Title: Mus musculus Cfap91 – Cilia- and flagella-associated protein 91

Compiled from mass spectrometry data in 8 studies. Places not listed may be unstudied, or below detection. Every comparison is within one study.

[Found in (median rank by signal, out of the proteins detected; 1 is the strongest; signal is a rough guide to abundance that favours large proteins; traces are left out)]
sperm [#1600 of 4600 (2 studies, 1500 to 1600)]
round spermatids [#2600 of 6100 (2 studies)]
testis [#3500 of 7200 (2 studies, 2900 to 4100)]
lung [#6000 of 9700 (1 study)]

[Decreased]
testis of six-week-old male C57 mice; NHWD870 (4 mg/kg, 3 weeks) vs untreated: 1.9× (n=3)